# RPL37A, Large ribosomal subunit protein eL37A, Saccharomyces cerevisiae

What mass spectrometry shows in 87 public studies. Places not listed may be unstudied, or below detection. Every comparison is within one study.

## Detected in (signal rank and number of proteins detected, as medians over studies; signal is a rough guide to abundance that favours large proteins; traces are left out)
cultured cells	rank 360 of 2800 (78 studies, middle half 230 to 660)
meiotic cells	rank 810 of 2600 (1 study)

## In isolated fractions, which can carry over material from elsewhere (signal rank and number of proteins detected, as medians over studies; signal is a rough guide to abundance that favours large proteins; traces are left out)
cultured cells, 78,000 g pellet	rank 100 of 2800 (1 study)
cultured cells, 24,000 g pellet	rank 130 of 3400 (1 study)
cultured cells, carbonate-washed membranes	rank 140 of 2900 (1 study)
cultured cells, 12,000 g pellet	rank 180 of 3600 (1 study)
cultured cells, cytosol	rank 170 of 2600 (1 study)
cultured cells, 1,000 g pellet	rank 260 of 3900 (1 study)
cultured cells, 6,000 g pellet	rank 270 of 4000 (1 study)
cultured cells, crude membranes	rank 260 of 3500 (1 study)
cultured cells, 3,000 g pellet	rank 330 of 3900 (1 study)
cultured cells, polysome fraction F2 (disomes)	rank 270 of 920 (1 study)
cultured cells, vacuoles	rank 420 of 2000 (1 study)
cultured cells, nucleus	rank 600 of 3300 (1 study)
cultured cells, soluble fraction	rank 500 of 2200 (2 studies, 280 to 720)
cultured cells, insoluble fraction	rank 650 of 3200 (1 study)
cultured cells, chromatin	rank 770 of 4000 (1 study)
cultured cells, mitochondria	rank 940 of 4100 (1 study)

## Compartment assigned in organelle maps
ribosome	yeast cells

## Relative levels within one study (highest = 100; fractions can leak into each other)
fractions of cultured cells: carbonate-washed membranes 100, crude membranes 66, whole 24, ER membranes, Rtn1 immunoisolation 16
fractions of cultured cells: 100 kDa filter retentate 100, 50 kDa filter retentate 1
fractions of cultured cells: 78,000 g pellet 100, 24,000 g pellet 38, cytosol 34, 12,000 g pellet 23, down to 6,000 g pellet 17

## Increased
0.45 mM H2O2 (15 min) vs untreated, monosome fraction [sucrose gradient fractions of formaldehyde-crosslinked cytoplasmic extracts from Saccharomyces cerevisiae BY4741 cells]: 3.1-fold (n=4)
10 mM 3-AT (15 min) vs untreated, monosome fraction [sucrose gradient fractions of formaldehyde-crosslinked cytoplasmic extracts from Saccharomyces cerevisiae BY4741 cells]: 13-fold (n=4)

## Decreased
tunicamycin (4 h) vs untreated [wild-type Saccharomyces cerevisiae cells grown in SCD medium]: 2.4-fold (n=4)
tunicamycin (4 h) vs untreated, in rpn4 deletion cells [wild-type Saccharomyces cerevisiae cells grown in SCD medium]: 2.1-fold (n=4)
nitrogen limitation (C/N 30) vs carbon limitation [Saccharomyces cerevisiae chemostat cultures at dilution rate 0.2 per hour]: 2.1-fold (n=2)
nitrogen limitation (C/N 50) vs carbon limitation [Saccharomyces cerevisiae chemostat cultures at dilution rate 0.2 per hour]: 2.6-fold (n=2)
spe1 deletion vs wild type, both under 6 h nitrogen starvation [Saccharomyces cerevisiae BY4741 yeast cells]: 1.9-fold (n=4)
8 mM DTT (2 h) vs untreated [whole-cell homogenate of Saccharomyces cerevisiae (strain SSY122) cells grown in SCD medium]: 1.7-fold (n=3)
ethanol vs glucose as carbon source, wild type [Saccharomyces cerevisiae cells]: 2.6-fold (n=4)

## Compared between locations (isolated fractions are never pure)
Elo3-isolated ER membranes vs whole cell lysate [Saccharomyces cerevisiae cells expressing Elo3 bait grown in SCD complete medium]: 2.3-fold lower (n=3)
Rtn1-isolated ER membranes vs whole cell lysate [Saccharomyces cerevisiae cells expressing Rtn1 bait grown in SCD complete medium]: 1.9-fold lower (n=3)

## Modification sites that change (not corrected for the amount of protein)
T33 phosphorylation (P49166): nitrogen starvation vs exponential growth, wild type [Saccharomyces cerevisiae wild-type cells grown in synthetic dextrose complete medium]: 1.5-fold higher (n=6)